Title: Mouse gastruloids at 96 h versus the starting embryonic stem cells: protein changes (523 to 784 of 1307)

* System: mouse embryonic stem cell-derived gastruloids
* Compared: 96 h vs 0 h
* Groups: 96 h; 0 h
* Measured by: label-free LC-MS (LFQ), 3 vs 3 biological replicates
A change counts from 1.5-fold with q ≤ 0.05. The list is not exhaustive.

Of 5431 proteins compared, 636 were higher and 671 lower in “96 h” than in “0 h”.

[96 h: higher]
* Chd7 [A2AJK6] [2.1×, 3/3 agree]
* Slc16a1 [P53986] [2.1×, 3/3 agree]
* Rdh11 [Q9QYF1] [2.1×, 3/3 agree]
* Psat1 [Q99K85] [2.1×, 3/3 agree]
* Poglut2 [Q9JHP7] [2.1×, 3/3 agree]
* Eif4g3 [Q80XI3] [2.1×, 3/3 agree]
* Sh3bgrl [Q9JJU8] [2.1×, 3/3 agree]
* Cisd2 [Q9CQB5] [2.1×, 3/3 agree]
* Fah [P35505] [2.1×, 3/3 agree]
* Dhdh [Q9DBB8] [2.1×, 3/3 agree]
* Cdca7l [Q922M5] [2.1×, 3/3 agree]
* Bod1 [Q5SQY2] [2.1×, 3/3 agree]
* Ebp [P70245] [2.1×, 3/3 agree]
* Znf385a [Q8VD12] [2.1×, 3/3 agree]
* Aacs [Q9D2R0] [2.1×, 3/3 agree]
* H1-4 [P43274] [2×, 3/3 agree]
* Lman2l [P59481] [2×, 3/3 agree]
* Ak3 [Q9WTP7] [2×, 3/3 agree]
* Srp54 [P14576] [2×, 3/3 agree]
* Fgfr1 [P16092] [2×, 3/3 agree]
* Nudt3 [Q9JI46] [2×, 3/3 agree]
* Akap9 [Q70FJ1] [2×, 3/3 agree]
* Slc31a1 [Q8K211] [2×, 3/3 agree]
* Lamp2 [P17047] [2×, 3/3 agree]
* Pak1 [O88643] [2×, 3/3 agree]
* Gng5 [Q80SZ7] [2×, 3/3 agree]
* Slc25a10 [Q9QZD8] [2×, 3/3 agree]
* R3hcc1 [Q8BSI6] [2×, 3/3 agree]
* Rfx3 [P48381] [2×, 3/3 agree]
* Tlk1 [Q8C0V0] [2×, 3/3 agree]
* Paip1 [F6Y616] [2×, 3/3 agree]
* Rnaset2b/Rnaset2a [C0HKG6] [2×, 3/3 agree]
* Crabp1 [P62965] [2×, 3/3 agree]
* Atg4b [Q8BGE6] [2×, 3/3 agree]
* Sall1 [Q9ER74] [2×, 3/3 agree]
* Prcp [Q7TMR0] [2×, 3/3 agree]
* Pcyt2 [Q922E4] [2×, 3/3 agree]
* Hnrnpa2b1 [O88569] [2×, 3/3 agree]
* Alg11 [Q3TZM9] [2×, 3/3 agree]
* Pithd1 [Q8BWR2] [1.9×, 3/3 agree]
* Celf2 [Q9Z0H4] [1.9×, 3/3 agree]
* Zc3h7b [F8VPP8] [1.9×, 3/3 agree]
* Kti12 [Q9D1R2] [1.9×, 3/3 agree]
* Msra [Q9D6Y7] [1.9×, 3/3 agree]
* Obsl1 [D3YYU8] [1.9×, 3/3 agree]
* Tmed2 [Q9R0Q3] [1.9×, 3/3 agree]
* Pccb [Q99MN9] [1.9×, 3/3 agree]
* H1-2 [P15864] [1.9×, 3/3 agree]
* Zfp334 [A2A4U6] [1.9×, 3/3 agree]
* Tia1 [P52912] [1.9×, 3/3 agree]
* Wdr6 [Q99ME2] [1.9×, 3/3 agree]
* Cfap418 [Q3UJP5] [1.9×, 3/3 agree]
* Dis3l2 [Q8CI75] [1.9×, 3/3 agree]
* Yipf5 [Q9EQQ2] [1.9×, 3/3 agree]
* Phf14 [Q9D4H9] [1.9×, 3/3 agree]
* Slu7 [Q8BHJ9] [1.9×, 3/3 agree]
* Hdgfl3 [Q9JMG7] [1.9×, 3/3 agree]
* Slc38a1 [Q8K2P7] [1.9×, 3/3 agree]
* Mtnd5 [P03921] [1.9×, 3/3 agree]
* Ccar2 [Q8VDP4] [1.9×, 3/3 agree]
* Hs2st1 [Q8R3H7] [1.9×, 3/3 agree]
* Csk [P41241] [1.9×, 3/3 agree]
* Tbc1d5 [Q80XQ2] [1.9×, 3/3 agree]
* Gusb [P12265] [1.9×, 3/3 agree]
* Nnt [Q61941] [1.9×, 3/3 agree]
* Cep97 [Q9CZ62] [1.9×, 3/3 agree]
* Nsmce3 [Q9CPR8] [1.9×, 3/3 agree]
* Nudt21 [Q9CQF3] [1.9×, 3/3 agree]
* Tubgcp3 [P58854] [1.9×, 3/3 agree]
* Aptx [Q7TQC5] [1.9×, 2/2 agree]
* Trp53i11 [Q4QQM4] [1.9×, 3/3 agree]
* Casp3 [P70677] [1.8×, 3/3 agree]
* Mapre2 [Q8R001] [1.8×, 3/3 agree]
* gag-pol [Q1W5W7] [1.8×, 3/3 agree]
* Elp4 [Q9ER73] [1.8×, 3/3 agree]
* Ncoa2 [Q61026] [1.8×, 3/3 agree]
* Srp14 [P16254] [1.8×, 3/3 agree]
* Purb [O35295] [1.8×, 3/3 agree]
* Add3 [Q9QYB5] [1.8×, 3/3 agree]
* Bphl [Q8R164] [1.8×, 3/3 agree]
* Mest [Q07646] [1.8×, 3/3 agree]
* Nme3 [Q9WV85] [1.8×, 3/3 agree]
* Ctbp1 [O88712] [1.8×, 3/3 agree]
* Dapk1 [Q80YE7] [1.8×, 3/3 agree]
* Commd2 [Q8BXC6] [1.8×, 3/3 agree]
* Prkacb [P68181] [1.8×, 3/3 agree]
* Zic2 [Q62520] [1.8×, 3/3 agree]
* Elp6 [Q8BK75] [1.8×, 3/3 agree]
* Anp32a [O35381] [1.8×, 3/3 agree]
* Gpx1 [P11352] [1.8×, 3/3 agree]
* Gla [P51569] [1.8×, 3/3 agree]
* Znf512 [Q69Z99] [1.8×, 3/3 agree]
* Adnp [Q9Z103] [1.8×, 3/3 agree]
* Cbx5 [Q61686] [1.8×, 3/3 agree]
* Mrpl28 [Q9D1B9] [1.8×, 3/3 agree]
* Cap2 [Q9CYT6] [1.8×, 3/3 agree]
* Nme2 [Q01768] [1.8×, 3/3 agree]
* Man2a1 [P27046] [1.8×, 3/3 agree]
* Rps6ka3 [P18654] [1.8×, 3/3 agree]
* Ergic1 [Q9DC16] [1.8×, 3/3 agree]
* Pck2 [Q8BH04] [1.8×, 3/3 agree]
* Snrpe [P62305] [1.8×, 3/3 agree]
* Mettl1 [Q9Z120] [1.8×, 3/3 agree]
* Tpp1 [O89023] [1.8×, 3/3 agree]
* Hnrnpa1 [P49312] [1.8×, 3/3 agree]
* Tor3a [Q9ER38] [1.8×, 3/3 agree]
* Nf1 [Q04690] [1.8×, 3/3 agree]
* H1-1 [P43275] [1.8×, 3/3 agree]
* Coa3 [Q9D2R6] [1.8×, 3/3 agree]
* Emb [P21995] [1.8×, 3/3 agree]
* Lancl2 [Q9JJK2] [1.8×, 3/3 agree]
* Spcs2 [Q9CYN2] [1.8×, 3/3 agree]
* Elmo1 [Q8BPU7] [1.8×, 3/3 agree]
* Macroh2a1 [Q9QZQ8] [1.8×, 3/3 agree]
* Hmgb1 [P63158] [1.8×, 3/3 agree]
* Timm21 [Q8CCM6] [1.8×, 3/3 agree]
* Czib [Q8BHG2] [1.8×, 3/3 agree]
* Nanp [Q9CPT3] [1.8×, 3/3 agree]
* Npc2 [Q9Z0J0] [1.8×, 3/3 agree]
* Fth1 [P09528] [1.8×, 3/3 agree]
* Wiz [O88286] [1.8×, 3/3 agree]
* Clk3 [O35492] [1.8×, 3/3 agree]
* Pclaf [Q9CQX4] [1.8×, 3/3 agree]
* Papss1 [Q60967] [1.8×, 3/3 agree]
* Hmgn5 [Q9JL35] [1.8×, 3/3 agree]
* H1-5 [P43276] [1.8×, 3/3 agree]

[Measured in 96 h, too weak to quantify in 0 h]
* Mgat1 [P27808] [3/3 replicates]
* Tpst1 [O70281] [3/3 replicates]
* Epc2 [Q8C0I4] [3/3 replicates]
* Zmynd11 [Q8R5C8] [3/3 replicates]
* Gng10 [Q9CXP8] [3/3 replicates]
* Mnx1 [Q9QZW9] [3/3 replicates]
* Casp8 [O89110] [3/3 replicates]
* Tradd [Q3U0V2] [3/3 replicates]
* Adss1 [P28650] [3/3 replicates]

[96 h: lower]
* Upp1 [P52624] [2.5×, 3/3 agree]
* H2-K1 [P01901] [2.5×, 2/2 agree]
* Setx [A2AKX3] [2.5×, 3/3 agree]
* Vat1 [Q62465] [2.5×, 3/3 agree]
* Sord [Q64442] [2.5×, 3/3 agree]
* Ndufaf7 [Q9CWG8] [2.5×, 3/3 agree]
* Ca2 [P00920] [2.5×, 3/3 agree]
* Srpra [Q9DBG7] [2.5×, 3/3 agree]
* H2-D1/H2-L [P01899] [2.5×, 2/2 agree]
* Plekhf1 [Q3TB82] [2.5×, 3/3 agree]
* Nusap1 [Q9ERH4] [2.5×, 3/3 agree]
* Eps8l2 [Q99K30] [2.4×, 2/2 agree]
* Skt [A2AQ25] [2.4×, 3/3 agree]
* Stmn2 [P55821] [2.4×, 2/2 agree]
* Hmox1 [P14901] [2.4×, 3/3 agree]
* Ndrg2 [Q9QYG0] [2.4×, 3/3 agree]
* Kdm5b [Q80Y84] [2.4×, 3/3 agree]
* Ccdc117 [Q6PB51] [2.4×, 3/3 agree]
* Hspbap1 [Q8BK58] [2.4×, 3/3 agree]
* Lima1 [Q9ERG0] [2.4×, 3/3 agree]
* Svil [Q8K4L3] [2.4×, 2/2 agree]
* Klc3 [Q91W40] [2.4×, 3/3 agree]
* Oxnad1 [Q8VE38] [2.4×, 3/3 agree]
* Mbnl2/Mbnl1 [Q8C181] [2.4×, 2/2 agree]
* Praf2 [Q9JIG8] [2.4×, 3/3 agree]
* Dsp [E9Q557] [2.4×, 3/3 agree]
* Helb [Q6NVF4] [2.4×, 3/3 agree]
* Rif1 [Q6PR54] [2.4×, 3/3 agree]
* Atg2b [Q80XK6] [2.3×, 3/3 agree]
* Cox17 [P56394] [2.3×, 3/3 agree]
* Acot9/Acot10 [Q9R0X4] [2.3×, 3/3 agree]
* Serpinb9b [Q9DAV6] [2.3×, 3/3 agree]
* Tpd52 [Q62393] [2.3×, 3/3 agree]
* Tubb3 [Q9ERD7] [2.3×, 3/3 agree]
* Pmm1 [O35621] [2.3×, 3/3 agree]
* Aldh1b1 [Q9CZS1] [2.3×, 2/2 agree]
* Gnpnat1 [Q9JK38] [2.3×, 3/3 agree]
* Stat2 [Q9WVL2] [2.3×, 3/3 agree]
* Jade1 [Q6ZPI0] [2.3×, 3/3 agree]
* Tigar [Q8BZA9] [2.3×, 3/3 agree]
* Abcc4 [E9Q236] [2.3×, 3/3 agree]
* Mta3 [Q924K8] [2.3×, 3/3 agree]
* Cep55 [Q8BT07] [2.3×, 3/3 agree]
* Mms22l [B1AUR6] [2.3×, 3/3 agree]
* Alg13 [Q9D8C3] [2.3×, 3/3 agree]
* Tasor [Q69ZR9] [2.3×, 3/3 agree]
* Zc3h8 [Q9JJ48] [2.3×, 3/3 agree]
* Clk1 [P22518] [2.3×, 2/2 agree]
* Chmp2a [Q9DB34] [2.2×, 3/3 agree]
* Dock6 [Q8VDR9] [2.2×, 3/3 agree]
* Egfr [Q01279] [2.2×, 2/2 agree]
* Lamc1 [F8VQJ3] [2.2×, 3/3 agree]
* Prune1 [Q8BIW1] [2.2×, 3/3 agree]
* Ifrd2 [Q9D8U0] [2.2×, 3/3 agree]
* Kank2 [Q8BX02] [2.2×, 2/2 agree]
* Mindy1 [Q76LS9] [2.2×, 2/2 agree]
* Akr1b8 [P45377] [2.2×, 3/3 agree]
* Fpgs [P48760] [2.2×, 3/3 agree]
* Csrp2 [P97314] [2.2×, 3/3 agree]
* Ca4 [Q64444] [2.2×, 3/3 agree]
* Rigi [Q6Q899] [2.2×, 2/2 agree]
* Fblim1 [Q71FD7] [2.2×, 3/3 agree]
* Trim25 [Q61510] [2.2×, 3/3 agree]
* Rp2 [Q9EPK2] [2.1×, 2/2 agree]
* Espl1 [P60330] [2.1×, 3/3 agree]
* Traf4 [Q61382] [2.1×, 3/3 agree]
* Carnmt1 [Q80UY1] [2.1×, 3/3 agree]
* Rras2 [P62071] [2.1×, 3/3 agree]
* Stat1 [P42225] [2.1×, 3/3 agree]
* Apoe [P08226] [2.1×, 3/3 agree]
* Sec14l1 [A8Y5H7] [2.1×, 3/3 agree]
* Arhgef18 [Q6P9R4] [2.1×, 2/2 agree]
* Slc4a7 [F8VQC9] [2.1×, 3/3 agree]
* Podxl [Q9R0M4] [2.1×, 3/3 agree]
* Atox1 [O08997] [2.1×, 3/3 agree]
* Cul4b [A2A432] [2.1×, 3/3 agree]
* Hspg2 [Q05793] [2.1×, 3/3 agree]
* Tefm [Q5SSK3] [2.1×, 3/3 agree]
* Haus2 [Q9CQS9] [2.1×, 3/3 agree]
* Mtfr1l [Q9CWE0] [2.1×, 3/3 agree]
* Bcar1 [Q61140] [2.1×, 3/3 agree]
* Vcl [Q64727] [2.1×, 3/3 agree]
* Usp48 [Q3V0C5] [2.1×, 3/3 agree]
* Wnk3 [Q80XP9] [2.1×, 3/3 agree]
* Gtse1 [Q8R080] [2.1×, 3/3 agree]
* Rabggta [Q9JHK4] [2.1×, 3/3 agree]
* Lama1 [P19137] [2.1×, 3/3 agree]
* Twf2 [Q9Z0P5] [2.1×, 3/3 agree]
* Eps8 [Q08509] [2.1×, 3/3 agree]
* Itpk1 [Q8BYN3] [2.1×, 3/3 agree]
* Fbxw11 [Q5SRY7] [2.1×, 3/3 agree]
* Gca [Q8VC88] [2.1×, 3/3 agree]
* Myo6 [Q64331] [2.1×, 3/3 agree]
* Pkn1 [P70268] [2.1×, 3/3 agree]
* Rgs10 [Q9CQE5] [2×, 3/3 agree]
* Upf3b [Q3ULL6] [2×, 3/3 agree]
* Ncoa3 [O09000] [2×, 3/3 agree]
* Erap1 [Q9EQH2] [2×, 3/3 agree]
* Gm6871 [L7N1Z0] [2×, 3/3 agree]
* Prkci [Q62074] [2×, 3/3 agree]
* Necap1 [Q9CR95] [2×, 3/3 agree]
* Trip12 [G5E870] [2×, 3/3 agree]
* Esyt1 [Q3U7R1] [2×, 3/3 agree]
* Dusp3 [Q9D7X3] [2×, 3/3 agree]
* Cdca3 [Q99M54] [2×, 3/3 agree]
* Bola2 [Q8BGS2] [2×, 3/3 agree]
* Stxbp1 [O08599] [2×, 3/3 agree]
* Tagln2 [Q9WVA4] [2×, 3/3 agree]
* Rnf138 [Q9CQE0] [2×, 3/3 agree]
* Akap1 [O08715] [2×, 3/3 agree]
* Smpdl3b [P58242] [2×, 2/2 agree]
* Tcea3 [P23881] [2×, 3/3 agree]
* Acadvl [P50544] [2×, 3/3 agree]
* Nefl [P08551] [2×, 2/2 agree]
* Sun1 [Q9D666] [2×, 3/3 agree]
* Mtmr12 [Q80TA6] [2×, 2/2 agree]
* Tns3 [Q5SSZ5] [2×, 3/3 agree]
* Mcl1 [P97287] [2×, 3/3 agree]
* Dock5 [B2RY04] [2×, 3/3 agree]
* Rps6ka1 [P18653] [2×, 3/3 agree]
* Sox2 [P48432] [2×, 3/3 agree]
* Morc3 [F7BJB9] [2×, 3/3 agree]
* Ect2 [Q07139] [2×, 3/3 agree]
* Tuba4a [P68368] [2×, 3/3 agree]
* Aurka [P97477] [2×, 3/3 agree]
* Zscan10 [Q3URR7] [2×, 3/3 agree]
* Kif5c [P28738] [2×, 3/3 agree]